# GstZ2 Probable maleylacetoacetate isomerase 2, Drosophila melanogaster

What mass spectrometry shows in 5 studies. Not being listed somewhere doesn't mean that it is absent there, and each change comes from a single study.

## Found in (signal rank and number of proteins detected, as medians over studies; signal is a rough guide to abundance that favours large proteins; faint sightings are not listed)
• head [rank 1300 of 5300 (3 studies, 1300 to 1600)]
• larva [rank 1700 of 5100 (2 studies, 1500 to 2000)]
• prepupa [rank 3100 of 6900 (1 study)]